**Polar metabolites in fasting human plasma at baseline, enhanced physical activity arm (positive-ion reverse-phase LC-MS)**

Fasting EDTA plasma was taken from cognitively normal adults aged roughly 55 to 73 who have a family history of, and genetic risk for, Alzheimer's disease. These participants were later randomized to a supervised aerobic treadmill programme, and this sample is their baseline, before any training began. Small polar molecules were extracted with methanol and measured by reverse-phase liquid chromatography with positive-ion tandem mass spectrometry.

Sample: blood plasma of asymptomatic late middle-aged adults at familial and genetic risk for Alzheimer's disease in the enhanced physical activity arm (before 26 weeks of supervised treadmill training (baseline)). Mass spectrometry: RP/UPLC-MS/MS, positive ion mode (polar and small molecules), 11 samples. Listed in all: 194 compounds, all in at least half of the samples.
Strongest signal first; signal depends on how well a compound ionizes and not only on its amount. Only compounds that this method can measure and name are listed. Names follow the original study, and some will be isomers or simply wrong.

  Glutamine
  Proline
  Carnitine
  Valine
  Histidine
  Lysine
  Phenylalanine
  Leucine
  Creatine
  Arginine
  Creatinine
  CAR 2:0
  Betaine
  Isoleucine
  Alanine
  Threonine
  Tryptophan
  Urea
  Methionine
  Glutamic acid
  Tyrosine
  Ornithine
  Citrulline
  Asparagine
  Choline
  Stachydrine
  Taurine
  Pyroglutamine (tentative)
  Phosphate
  Serine
  Glycine
  2-Aminobutyric acid
  Glycerophosphocholine
  5-Aminovaleric acid betaine
  Deoxycarnitine
  Tryptophan betaine
  Cysteinylglycine disulfide (tentative)
  Pipecolic acid
  trans-4-Hydroxyproline
  Trigonelline
  ADMA or SDMA
  Trimethylamine N-oxide
  Theobromine
  CAR 3:0
  N6,N6,N6-Trimethyllysine
  Homoarginine
  Kynurenine
  Iminodiacetic acid
  gamma-Glutamylglutamine
  Cystine
  Dimethylglycine
  Caffeine
  CAR 4:0
  N-Methylproline
  Aspartic acid
  3-Aminoisobutyric acid
  Pro-Hyp-Pro
  N1-Methyl-4-pyridone-3-carboxamide
  Phosphoethanolamine
  S-Methylcysteine sulfoxide
  2-Piperidinone
  beta-Alanine
  Cysteine-glutathione disulfide
  Imidazolelactic acid
  Homostachydrine (tentative)
  Phosphocholine
  CAR 5:0
  Cysteine
  N-Acetylisoputreanine (tentative)
  Thioproline
  Nicotinamide
  N-Acetylglycine
  Ergothioneine
  Sarcosine
  7-Methylguanine
  1-Methyladenosine
  Acetoacetic acid
  N-Acetylarginine
  Glycerophosphoethanolamine
  gamma-Glutamylglycine
  gamma-Glutamylvaline
  Methionine sulfoxide
  1-Methyl-4-imidazoleacetic acid
  CAR 6:0
  N-Acetylcarnosine
  CAR 5:0;DC
  gamma-Glutamylthreonine
  N-Acetylputrescine
  1-Methylnicotinamide
  Cysteinylglycine disulfide
  N-Methylpipecolic acid
  Argininic acid (tentative)
  gamma-Glutamyllysine
  1-Ribosylimidazoleacetic acid (tentative)
  3-Hydroxybutyrylcarnitine
  Urocanic acid: detected in 10 of 11
  AMP
  gamma-Glutamylmethionine
  Serotonin: detected in 8 of 11
  N-Acetylneuraminic acid
  Methionine sulfone
  2-Methylserine: detected in 10 of 11
  Hydroxyasparagine (tentative)
  Hypotaurine
  2-Oxoarginine (tentative)
  N1-Acetylspermidine or N8-Acetylspermidine
  3-Hydroxystachydrine (tentative): detected in 9 of 11
  Cysteinylglycine
  2-Aminoheptanoic acid
  Betonicine: detected in 10 of 11
  gamma-Glutamylcitrulline (tentative)
  1-Pyrroline-5-carboxylic acid
  gamma-Glutamyltyrosine: detected in 10 of 11
  N2,N2-Dimethylguanosine
  7-Methylxanthine
  Formiminoglutamic acid
  5'-Methylthioadenosine
  3-Hydroxybutyrylglycine (tentative)
  gamma-Glutamylleucine
  3-Methylglutarylcarnitine
  5-Hydroxylysine
  Ectoine
  Prolylglycine
  CAR 6:0;DC: detected in 10 of 11
  Dimethyl sulfone
  Phenylacetylcarnitine
  Tiglylcarnitine
  gamma-Glutamylhistidine
  N-Acetylglucosamine or N-Acetylgalactosamine
  gamma-Glutamylisoleucine (tentative)
  Adenine
  Succinylcarnitine
  2-Hydroxyglutaric acid
  gamma-Carboxyglutamic acid
  3-Phosphoglyceric acid
  gamma-Glutamyl-epsilon-lysine
  gamma-Glutamyl-2-aminobutyric acid: detected in 10 of 11
  S-Methylmethionine: detected in 10 of 11
  3-Methoxytyrosine
  2'-O-Methylcytidine: detected in 9 of 11
  Quinolinic acid
  Imidazolepropionic acid: detected in 10 of 11
  4-Guanidinobutanoic acid: detected in 10 of 11
  1-Methylinosine
  gamma-Glutamylphenylalanine
  N-Methylhydroxyproline (tentative): detected in 9 of 11
  CAR 8:0;DC
  N-Acetyl-1-methylhistidine (tentative)
  5-(Galactosylhydroxy)lysine
  gamma-Glutamylglutamic acid
  Methyl indole-3-acetate
  3-Methylcytidine
  Methylsuccinoylcarnitine
  Picolinic acid
  S-Allylcysteine: detected in 6 of 11
  Cytidine
  Homocitrulline
  N-Acetylglutamic acid
  Indoleacetylcarnitine (tentative)
  1-Methyluric acid: detected in 10 of 11
  Cystathionine
  Indoleacetylglutamine
  Carboxyethyl-GABA
  Spermidine
  Acetaminophen: detected in 10 of 11
  Pimeloylcarnitine or 3-Methyladipoylcarnitine
  2-Methylbutyrylglycine: detected in 10 of 11
  Alliin: detected in 6 of 11
  CAR 4:0;DC: detected in 9 of 11
  N-Acetyl-3-methylhistidine (tentative)
  Pyrraline: detected in 10 of 11
  gamma-Glutamyltryptophan
  gamma-Glutamylalanine: detected in 10 of 11
  N-Acetylglucosaminylasparagine
  Leucylglycine
  Oxindole
  Adenosine: detected in 8 of 11
  Glycerol 3-phosphate
  S-Sulfocysteine
  CAR 3:0;DC
  Benzoylcarnitine (tentative): detected in 9 of 11
  4-Hydroxyglutamic acid: detected in 9 of 11
  Phe-Gly
  Valylleucine
  5-Hydroxyindoleacetic acid: detected in 9 of 11
  N-Acetylaspartylglutamic acid: detected in 10 of 11
  Cysteinesulfinic acid
  N-Acetylalliin: detected in 6 of 11
  3-Ureidopropionic acid: detected in 6 of 11
  Anthranilic acid: detected in 6 of 11
  Citramalic acid: detected in 7 of 11
  Phe-Ala: detected in 9 of 11
  Cytosine: detected in 6 of 11
  N-alpha-Acetylornithine: detected in 6 of 11

Free amino acids dominate the top of the list, led by glutamine, proline, valine and histidine, together with carnitine, creatine and creatinine. Diet-derived compounds such as stachydrine, trigonelline, theobromine and caffeine are also present, which is expected in free-living people.